idh1 (Isocitrate dehydrogenase), Xenopus tropicalis

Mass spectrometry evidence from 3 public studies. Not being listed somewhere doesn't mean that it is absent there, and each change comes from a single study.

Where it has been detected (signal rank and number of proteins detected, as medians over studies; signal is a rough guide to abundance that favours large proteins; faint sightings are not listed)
toe tip; no. 460 of 2300 (1 study)
embryo; no. 480 of 1900 (1 study)
toe tip with claw; no. 560 of 2100 (1 study)
back skin; no. 740 of 2100 (1 study)

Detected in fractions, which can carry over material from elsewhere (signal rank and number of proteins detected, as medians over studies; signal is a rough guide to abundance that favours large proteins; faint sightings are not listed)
skin, stratum corneum; no. 310 of 1200 (1 study)

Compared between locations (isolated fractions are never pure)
clawless outer toe tips vs back skin [Xenopus tropicalis]: 1.9x higher (n=3)